Gallus gallus TMEM38B, Uncharacterized protein

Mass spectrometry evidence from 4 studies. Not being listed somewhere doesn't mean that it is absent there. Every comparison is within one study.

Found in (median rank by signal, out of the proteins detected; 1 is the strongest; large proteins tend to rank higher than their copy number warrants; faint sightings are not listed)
• liver; no. 3300 of 5300 (1 study)

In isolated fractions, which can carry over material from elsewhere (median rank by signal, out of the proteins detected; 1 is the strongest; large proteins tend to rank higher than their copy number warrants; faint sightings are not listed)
• pectoralis major muscle, sarcoplasmic reticulum; no. 500 of 1700 (1 study)

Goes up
• chondrogenic micromass cultures from chicken embryonic limb bud chondroprogenitor cells; day 15 vs day 1 of chondrogenic culture: 2.6× (n=3)
• chondrogenic micromass cultures from chicken embryonic limb bud chondroprogenitor cells; day 6 vs day 1 of chondrogenic culture: 2.2× (n=3)

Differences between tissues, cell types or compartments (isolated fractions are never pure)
• Gallus gallus embryo cells; migrasomes (collagen) vs cell body: 4× higher (n=3)